## nupC Nucleoside permease, Klebsiella pneumoniae

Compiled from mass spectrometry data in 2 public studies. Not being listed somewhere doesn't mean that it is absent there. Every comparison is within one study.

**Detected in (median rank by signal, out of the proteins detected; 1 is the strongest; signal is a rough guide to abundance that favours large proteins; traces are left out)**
* cultured cells: #1000 of 1900 (2 studies, 1000 to 1100)

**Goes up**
* PaDBS1R1 (5.8 µmol/L) vs untreated, in sensitive strain, in PaDBS1R1-sensitive Klebsiella pneumoniae grown in LB medium: 2.6× (n=3)

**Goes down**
* resistant vs sensitive strain, both grown with 5.8 µmol/L PaDBS1R1, in PaDBS1R1-resistant Klebsiella pneumoniae grown in LB medium vs PaDBS1R1-sensitive Klebsiella pneumoniae grown in LB medium: 3.2× (n=3)